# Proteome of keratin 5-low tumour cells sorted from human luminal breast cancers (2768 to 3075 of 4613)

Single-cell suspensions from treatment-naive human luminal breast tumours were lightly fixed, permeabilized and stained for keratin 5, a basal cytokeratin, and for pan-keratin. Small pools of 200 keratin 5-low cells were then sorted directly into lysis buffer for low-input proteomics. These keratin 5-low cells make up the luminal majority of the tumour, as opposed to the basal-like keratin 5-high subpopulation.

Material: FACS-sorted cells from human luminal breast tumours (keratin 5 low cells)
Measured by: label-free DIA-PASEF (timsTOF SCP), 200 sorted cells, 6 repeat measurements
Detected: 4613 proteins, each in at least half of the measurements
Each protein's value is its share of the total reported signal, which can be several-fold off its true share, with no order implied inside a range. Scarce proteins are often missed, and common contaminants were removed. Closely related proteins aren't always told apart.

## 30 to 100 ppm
AARSD1, Alanyl-tRNA editing protein Aarsd1 [Q9BTE6]
ABCC1, Multidrug resistance-associated protein 1 [P33527]
ABRAXAS2, BRISC complex subunit Abraxas 2 [Q15018]
ABT1, Activator of basal transcription 1 [Q9ULW3]
ACAD10, Acyl-CoA dehydrogenase family member 10 [Q6JQN1]
ACBD3, Golgi resident protein GCP60 [Q9H3P7]
ACP6, Lysophosphatidic acid phosphatase type 6 [Q9NPH0]
ADAM17, Disintegrin and metalloproteinase domain-containing protein 17 [P78536]
ADRM1, Proteasomal ubiquitin receptor ADRM1 [Q16186]
AHDC1, Transcription factor Gibbin [Q5TGY3]
AKAP17A, A-kinase anchor protein 17A [Q02040]
ALG13, UDP-N-acetylglucosamine transferase subunit ALG13 [Q9NP73]
ANKFY1, Rabankyrin-5 [Q9P2R3]
ANKRD17, Ankyrin repeat domain-containing protein 17 [O75179]
AP1S2, AP-1 complex subunit sigma-2 [P56377]
AP3D1, AP-3 complex subunit delta-1 [O14617]
AP3M1, AP-3 complex subunit mu-1 [Q9Y2T2]
APP, Amyloid-beta precursor protein [P05067]
APPL2, DCC-interacting protein 13-beta [Q8NEU8]
ARHGAP35, Rho GTPase-activating protein 35 [Q9NRY4]
ARL15, ADP-ribosylation factor-like protein 15 [Q9NXU5]
ARMCX2, Armadillo repeat-containing X-linked protein 2 [Q7L311]
ARVCF, Splicing regulator ARVCF [O00192]
ASMTL, Probable bifunctional dTTP/UTP pyrophosphatase/methyltransferase protein [O95671]
ATP1B3, Sodium/potassium-transporting ATPase subunit beta-3 [P54709]
AUP1, Lipid droplet-regulating VLDL assembly factor AUP1 [Q9Y679]
BAIAP2, BAR/IMD domain-containing adapter protein 2 [Q9UQB8]
BNIP1, Vesicle transport protein SEC20 [Q12981]
BTF3, Transcription factor BTF3 [P20290]
CADPS2, Calcium-dependent secretion activator 2 [Q86UW7]
CAMSAP3, Calmodulin-regulated spectrin-associated protein 3 [Q9P1Y5]
CARHSP1, Calcium-regulated heat-stable protein 1 [Q9Y2V2]
CARM1, Histone-arginine methyltransferase CARM1 [Q86X55]
CARS2, Probable cysteine--tRNA ligase, mitochondrial [Q9HA77]
CBR3, Carbonyl reductase [NADPH] 3 [O75828]
CCDC86, Coiled-coil domain-containing protein 86 [Q9H6F5]
CCNK, Cyclin-K [O75909]
CDC42BPB, Serine/threonine-protein kinase MRCK beta [Q9Y5S2]
CDK12, Cyclin-dependent kinase 12 [Q9NYV4]
CENPC, Centromere protein C [Q03188]
CFDP1, Craniofacial development protein 1 [Q9UEE9]
CHD8, Chromodomain-helicase-DNA-binding protein 8 [Q9HCK8]
CHMP1A, Charged multivesicular body protein 1a [Q9HD42]
CHMP1B, Charged multivesicular body protein 1b [Q7LBR1]
CMC4, Cx9C motif-containing protein 4 [P56277]
CMSS1, Protein CMSS1 [Q9BQ75]
CNOT3, CCR4-NOT transcription complex subunit 3 [O75175]
COL18A1, Collagen alpha-1(XVIII) chain [P39060]
COPS2, COP9 signalosome complex subunit 2 [P61201]
COPS4, COP9 signalosome complex subunit 4 [Q9BT78]
COQ6, Ubiquinone biosynthesis monooxygenase COQ6, mitochondrial [Q9Y2Z9]
CORO1A, Coronin-1A [P31146]
CORO1C, Coronin-1C [Q9ULV4]
CORO2A, Coronin-2A [Q92828]
CSDE1, Cold shock domain-containing protein E1 [O75534]
CSTB, Cystatin-B [P04080]
CUL5, Cullin-5 [Q93034]
CUX1, Homeobox protein cut-like 1 [P39880]
CYRIA, CYFIP-related Rac1 interactor A [Q9H0Q0]
DDX24, ATP-dependent RNA helicase DDX24 [Q9GZR7]
DHODH, Dihydroorotate dehydrogenase (quinone), mitochondrial [Q02127]
DLG1, Disks large homolog 1 [Q12959]
DNAJC13, DnaJ homolog subfamily C member 13 [O75165]
DTNA, Dystrobrevin alpha [Q9Y4J8]
DTX3L, E3 ubiquitin-protein ligase DTX3L [Q8TDB6]
DYNC1LI2, Cytoplasmic dynein 1 light intermediate chain 2 [O43237]
DYNLRB1, Dynein light chain roadblock-type 1 [Q9NP97]
ECSIT, Evolutionarily conserved signaling intermediate in Toll pathway, mitochondrial [Q9BQ95]
EIF1AY, Eukaryotic translation initiation factor 1A, Y-chromosomal [O14602]
ELOVL1, Very long chain fatty acid elongase 1 [Q9BW60]
ELP3, Elongator complex protein 3 [Q9H9T3]
EMC3, ER membrane protein complex subunit 3 [Q9P0I2]
EP300, Histone acetyltransferase p300 [Q09472]
EPM2AIP1, EPM2A-interacting protein 1 [Q7L775]
ERBIN, Erbin [Q96RT1]
ERCC2, General transcription and DNA repair factor IIH helicase subunit XPD [P18074]
ERGIC3, Endoplasmic reticulum-Golgi intermediate compartment protein 3 [Q9Y282]
EXOC1, Exocyst complex component 1 [Q9NV70]
EXOSC2, Exosome complex component RRP4 [Q13868]
EXOSC4, Exosome complex component RRP41 [Q9NPD3]
F13A1, Coagulation factor XIII A chain [P00488]
FAM98A, Protein FAM98A [Q8NCA5]
FAM98C, Protein FAM98C [Q17RN3]
FBXO22, F-box only protein 22 [Q8NEZ5]
FN3K, Fructosamine-3-kinase [Q9H479]
FNTA, Protein farnesyltransferase/geranylgeranyltransferase type-1 subunit alpha [P49354]
FRMD8, FERM domain-containing protein 8 [Q9BZ67]
GALK2, N-acetylgalactosamine kinase [Q01415]
GATM, Glycine amidinotransferase, mitochondrial [P50440]
GFPT1, Glutamine--fructose-6-phosphate aminotransferase [isomerizing] 1 [Q06210]
GGA3, ADP-ribosylation factor-binding protein GGA3 [Q9NZ52]
GLB1, Beta-galactosidase [P16278]
GLCE, D-glucuronyl C5-epimerase [O94923]
GLT8D1, Glycosyltransferase 8 domain-containing protein 1 [Q68CQ7]
GNL2, Nucleolar GTP-binding protein 2 [Q13823]
GOSR1, Golgi SNAP receptor complex member 1 [O95249]
GPAA1, GPI-anchor transamidase component GPAA1 [O43292]
GPKOW, G-patch domain and KOW motifs-containing protein [Q92917]
GPS1, COP9 signalosome complex subunit 1 [Q13098]
GRWD1, Glutamate-rich WD repeat-containing protein 1 [Q9BQ67]
GSE1, Genetic suppressor element 1 [Q14687]
H6PD, GDH/6PGL endoplasmic bifunctional protein [O95479]
HDHD2, Haloacid dehalogenase-like hydrolase domain-containing protein 2 [Q9H0R4]
HLTF, Helicase-like transcription factor [Q14527]
IGFBP2, Insulin-like growth factor-binding protein 2 [P18065]
IMPA1, Inositol monophosphatase 1 [P29218]
INTS10, Integrator complex subunit 10 [Q9NVR2]
INTS2, Integrator complex subunit 2 [Q9H0H0]
INTS9, Integrator complex subunit 9 [Q9NV88]
ISCU, Iron-sulfur cluster assembly enzyme ISCU [Q9H1K1]
IST1, IST1 homolog [P53990]
ITPR2, Inositol 1,4,5-trisphosphate-gated calcium channel ITPR2 [Q14571]
IWS1, Protein IWS1 homolog [Q96ST2]
KDM2A, Lysine-specific demethylase 2A [Q9Y2K7]
KDSR, 3-ketodihydrosphingosine reductase [Q06136]
KIAA1143, Uncharacterized protein KIAA1143 [Q96AT1]
KPNA3, Importin subunit alpha-4 [O00505]
LLGL2, LLGL scribble cell polarity complex component 2 [Q6P1M3]
LRCH4, Leucine-rich repeat and calponin homology domain-containing protein 4 [O75427]
LRRC40, Leucine-rich repeat-containing protein 40 [Q9H9A6]
LRRC57, Leucine-rich repeat-containing protein 57 [Q8N9N7]
LRRFIP2, Leucine-rich repeat flightless-interacting protein 2 [Q9Y608]
LRWD1, Leucine-rich repeat and WD repeat-containing protein 1 [Q9UFC0]
MCL1, Induced myeloid leukemia cell differentiation protein Mcl-1 [Q07820]
ME1, NADP-dependent malic enzyme [P48163]
METTL26, Methyltransferase-like 26 [Q96S19]
MGAT2, Alpha-1,6-mannosyl-glycoprotein 2-beta-N-acetylglucosaminyltransferase [Q10469]
MICOS13, MICOS complex subunit MIC13 [Q5XKP0]
MKRN2, E3 ubiquitin-protein ligase makorin-2 [Q9H000]
MPC2, Mitochondrial pyruvate carrier 2 [O95563]
MRM3, rRNA methyltransferase 3, mitochondrial [Q9HC36]
MROH1, Maestro heat-like repeat-containing protein family member 1 [Q8NDA8]
MSH2, DNA mismatch repair protein Msh2 [P43246]
MTA1, Metastasis-associated protein MTA1 [Q13330]
MTCH1, Mitochondrial carrier homolog 1 [Q9NZJ7]
MTFP1, Mitochondrial fission process protein 1 [Q9UDX5]
MTFR1, Mitochondrial fission regulator 1 [Q15390]
MTPAP, Poly(A) RNA polymerase, mitochondrial [Q9NVV4]
NAE1, NEDD8-activating enzyme E1 regulatory subunit [Q13564]
NCBP1, Nuclear cap-binding protein subunit 1 [Q09161]
NCBP3, Nuclear cap-binding protein subunit 3 [Q53F19]
NCOR2, Nuclear receptor corepressor 2 [Q9Y618]
NDC1, Nucleoporin NDC1 [Q9BTX1]
NDE1, Nuclear distribution protein nudE homolog 1 [Q9NXR1]
NDUFAF1, Complex I intermediate-associated protein 30, mitochondrial [Q9Y375]
NFATC2IP, NFATC2-interacting protein [Q8NCF5]
NFKB1, Nuclear factor NF-kappa-B p105 subunit [P19838]
NIBAN1, Protein Niban 1 [Q9BZQ8]
NIF3L1, NIF3-like protein 1 [Q9GZT8]
NOL4L, Nucleolar protein 4-like [Q96MY1]
NOL7, U3 small nucleolar RNA-associated protein NOL7 [Q9UMY1]
NUFIP2, FMR1-interacting protein NUFIP2 [Q7Z417]
NUMB, Protein numb homolog [P49757]
NUP62, Nuclear pore glycoprotein p62 [P37198]
NXF1, Nuclear RNA export factor 1 [Q9UBU9]
OS9, Protein OS-9 [Q13438]
PAK2, Serine/threonine-protein kinase PAK 2 [Q13177]
PAK4, Serine/threonine-protein kinase PAK 4 [O96013]
PARP4, Protein mono-ADP-ribosyltransferase PARP4 [Q9UKK3]
PDK1, [Pyruvate dehydrogenase (acetyl-transferring)] kinase isozyme 1, mitochondrial [Q15118]
PDLIM7, PDZ and LIM domain protein 7 [Q9NR12]
PEX14, Peroxisomal membrane protein PEX14 [O75381]
PEX5, Peroxisomal targeting signal 1 receptor [P50542]
PEX6, Peroxisomal ATPase PEX6 [Q13608]
PFKFB2, 6-phosphofructo-2-kinase/fructose-2,6-bisphosphatase 2 [O60825]
PFN2, Profilin-2 [P35080]
PHC2, Polyhomeotic-like protein 2 [Q8IXK0]
PI4KA, Phosphatidylinositol 4-kinase alpha [P42356]
PIGK, GPI-anchor transamidase [Q92643]
PIGT, GPI-anchor transamidase component PIGT [Q969N2]
PIH1D1, PIH1 domain-containing protein 1 [Q9NWS0]
PIK3C2B, Phosphatidylinositol 4-phosphate 3-kinase C2 domain-containing subunit beta [O00750]
PIN1, Peptidyl-prolyl cis-trans isomerase NIMA-interacting 1 [Q13526]
PLD3, 5'-3' exonuclease PLD3 [Q8IV08]
PLS3, Plastin-3 [P13797]
PNP, Purine nucleoside phosphorylase [P00491]
POGZ, Pogo transposable element with ZNF domain [Q7Z3K3]
POM121, Nuclear envelope pore membrane protein POM 121 [Q96HA1]
POM121C, Nuclear envelope pore membrane protein POM 121C [A8CG34]
PPCS, Phosphopantothenate--cysteine ligase [Q9HAB8]
PPHLN1, Periphilin-1 [Q8NEY8]
PPME1, Protein phosphatase methylesterase 1 [Q9Y570]
PRPSAP1, Phosphoribosyl pyrophosphate synthase-associated protein 1 [Q14558]
PTGR2, Prostaglandin reductase 2 [Q8N8N7]
PTPN23, Tyrosine-protein phosphatase non-receptor type 23 [Q9H3S7]
PTPRD, Receptor-type tyrosine-protein phosphatase delta [P23468]
PUM3, Pumilio homolog 3 [Q15397]
QKI, KH domain-containing RNA-binding protein QKI [Q96PU8]
RAB3GAP1, Rab3 GTPase-activating protein catalytic subunit [Q15042]
RANBP10, Ran-binding protein 10 [Q6VN20]
RANBP6, Ran-binding protein 6 [O60518]
RBBP6, E3 ubiquitin-protein ligase RBBP6 [Q7Z6E9]
RBM15B, Putative RNA-binding protein 15B [Q8NDT2]
RBM8A, RNA-binding protein 8A [Q9Y5S9]
RBPMS, RNA-binding protein with multiple splicing [Q93062]
RCOR3, REST corepressor 3 [Q9P2K3]
RDH10, Retinol dehydrogenase 10 [Q8IZV5]
RFT1, Man(5)GlcNAc(2)-PP-dolichol translocation protein RFT1 [Q96AA3]
RGPD3, RanBP2-like and GRIP domain-containing protein 3 [A6NKT7]
RNASEH2C, Ribonuclease H2 subunit C [Q8TDP1]
RNF213, E3 ubiquitin-protein ligase RNF213 [Q63HN8]
RNMT, mRNA cap guanine-N(7) methyltransferase [O43148]
RPP30, Ribonuclease P protein subunit p30 [P78346]
RPRD1A, Regulation of nuclear pre-mRNA domain-containing protein 1A [Q96P16]
RREB1, Ras-responsive element-binding protein 1 [Q92766]
RRP7A, Ribosomal RNA-processing protein 7 homolog A [Q9Y3A4]
RTCA, RNA 3'-terminal phosphate cyclase [O00442]
RTF1, RNA polymerase-associated protein RTF1 homolog [Q92541]
SAE1, SUMO-activating enzyme subunit 1 [Q9UBE0]
SAMHD1, Deoxynucleoside triphosphate triphosphohydrolase SAMHD1 [Q9Y3Z3]
SAP130, Histone deacetylase complex subunit SAP130 [Q9H0E3]
SCFD2, Sec1 family domain-containing protein 2 [Q8WU76]
SCYL1, N-terminal kinase-like protein [Q96KG9]
SEC23A, Protein transport protein Sec23A [Q15436]
SEC24D, Protein transport protein Sec24D [O94855]
SELENOM, Selenoprotein M [Q8WWX9]
SEMA3C, Semaphorin-3C [Q99985]
SEMA4B, Semaphorin-4B [Q9NPR2]
SERPINB6, Serpin B6 [P35237]
SF3B4, Splicing factor 3B subunit 4 [Q15427]
SH3GLB1, Endophilin-B1 [Q9Y371]
SLC27A3, Long-chain fatty acid transport protein 3 [Q5K4L6]
SLMAP, Sarcolemmal membrane-associated protein [Q14BN4]
SMAD1, Mothers against decapentaplegic homolog 1 [Q15797]
SNX27, Sorting nexin-27 [Q96L92]
SNX6, Sorting nexin-6 [Q9UNH7]
SP110, Sp110 nuclear body protein [Q9HB58]
SPATA20, Spermatogenesis-associated protein 20 [Q8TB22]
SPINT1, Kunitz-type protease inhibitor 1 [O43278]
SPTLC2, Serine palmitoyltransferase 2 [O15270]
SUGP1, SURP and G-patch domain-containing protein 1 [Q8IWZ8]
SUN1, SUN domain-containing protein 1 [O94901]
TAMM41, Phosphatidate cytidylyltransferase, mitochondrial [Q96BW9]
TARS1, Threonine--tRNA ligase 1, cytoplasmic [P26639]
TASOR, Protein TASOR [Q9UK61]
TATDN1, Deoxyribonuclease TATDN1 [Q6P1N9]
TBC1D10B, TBC1 domain family member 10B [Q4KMP7]
TEX10, Testis-expressed protein 10 [Q9NXF1]
TFCP2, Alpha-globin transcription factor CP2 [Q12800]
TFIP11, Tuftelin-interacting protein 11 [Q9UBB9]
THOC7, THO complex subunit 7 [Q6I9Y2]
TIAL1, Nucleolysin TIAR [Q01085]
TIMM21, Mitochondrial import inner membrane translocase subunit Tim21 [Q9BVV7]
TMBIM6, Bax inhibitor 1 [P55061]
TMEM177, Transmembrane protein 177 [Q53S58]
TMEM230, Transmembrane protein 230 [Q96A57]
TMUB1, Transmembrane and ubiquitin-like domain-containing protein 1 [Q9BVT8]
TOM1, Target of Myb1 membrane trafficking protein [O60784]
TOMM34, Mitochondrial import receptor subunit TOM34 [Q15785]
TOR1A, Torsin-1A [O14656]
TOR2A, Torsin-2A [Q5JU69]
TPM1, Tropomyosin alpha-1 chain [P09493]
TPP2, Tripeptidyl-peptidase 2 [P29144]
TRABD, TraB domain-containing protein [Q9H4I3]
TRAF2, TNF receptor-associated factor 2 [Q12933]
TRAPPC8, Trafficking protein particle complex subunit 8 [Q9Y2L5]
TRIM47, E3 ubiquitin-protein ligase TRIM47 [Q96LD4]
TRIM56, E3 ubiquitin-protein ligase TRIM56 [Q9BRZ2]
TRIP6, Thyroid receptor-interacting protein 6 [Q15654]
TRMT1, tRNA (guanine(26)-N(2))-dimethyltransferase [Q9NXH9]
TTC19, Tetratricopeptide repeat protein 19, mitochondrial [Q6DKK2]
TUBG1, Tubulin gamma-1 chain [P23258]
TUBGCP4, Gamma-tubulin complex component 4 [Q9UGJ1]
TWF1, Twinfilin-1 [Q12792]
UBE4A, Ubiquitin conjugation factor E4 A [Q14139]
UBXN4, UBX domain-containing protein 4 [Q92575]
URB2, Unhealthy ribosome biogenesis protein 2 homolog [Q14146]
USE1, Vesicle transport protein USE1 [Q9NZ43]
USF2, Upstream stimulatory factor 2 [Q15853]
UTP15, U3 small nucleolar RNA-associated protein 15 homolog [Q8TED0]
UTP20, Small subunit processome component 20 homolog [O75691]
UTP6, U3 small nucleolar RNA-associated protein 6 homolog [Q9NYH9]
VAC14, Protein VAC14 homolog [Q08AM6]
VAMP2, Vesicle-associated membrane protein 2 [P63027]
VAMP7, Vesicle-associated membrane protein 7 [P51809]
VAV2, Guanine nucleotide exchange factor VAV2 [P52735]
VPS28, Vacuolar protein sorting-associated protein 28 homolog [Q9UK41]
VPS33A, Vacuolar protein sorting-associated protein 33A [Q96AX1]
WASL, Actin nucleation-promoting factor WASL [O00401]
WDR13, WD repeat-containing protein 13 [Q9H1Z4]
WDR26, WD repeat-containing protein 26 [Q9H7D7]
WDR55, WD repeat-containing protein 55 [Q9H6Y2]
WDR70, WD repeat-containing protein 70 [Q9NW82]
WDR74, WD repeat-containing protein 74 [Q6RFH5]
XPO7, Exportin-7 [Q9UIA9]
YES1, Tyrosine-protein kinase Yes [P07947]
YIPF6, Protein YIPF6 [Q96EC8]
YKT6, Synaptobrevin homolog YKT6 [O15498]
ZC3H15, Zinc finger CCCH domain-containing protein 15 [Q8WU90]
ZC3H18, Zinc finger CCCH domain-containing protein 18 [Q86VM9]
ZMYND11, Zinc finger MYND domain-containing protein 11 [Q15326]
ZNF24, Zinc finger protein 24 [P17028]
ZNF346, Zinc finger protein 346 [Q9UL40]
ZNF384, Zinc finger protein 384 [Q8TF68]
ZNF593, Zinc finger protein 593 [O00488]
ZNF703, Zinc finger protein 703 [Q9H7S9]

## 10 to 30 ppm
AP1G1, AP-1 complex subunit gamma-1 [O43747]
CCDC22, Coiled-coil domain-containing protein 22 [O60826]
CLIC4, Chloride intracellular channel protein 4 [Q9Y696]
DDX19A, ATP-dependent RNA helicase DDX19A [Q9NUU7]
DDX39A, ATP-dependent RNA helicase DDX39A [O00148]
G3BP2, Ras GTPase-activating protein-binding protein 2 [Q9UN86]
MELTF, Melanotransferrin [P08582]
MTR, Methionine synthase [Q99707]
NOL9, Polynucleotide 5'-hydroxyl-kinase NOL9 [Q5SY16]
NRF1, Nuclear respiratory factor 1 [Q16656]
PICALM, Phosphatidylinositol-binding clathrin assembly protein [Q13492]
VARS2, Valine--tRNA ligase, mitochondrial [Q5ST30]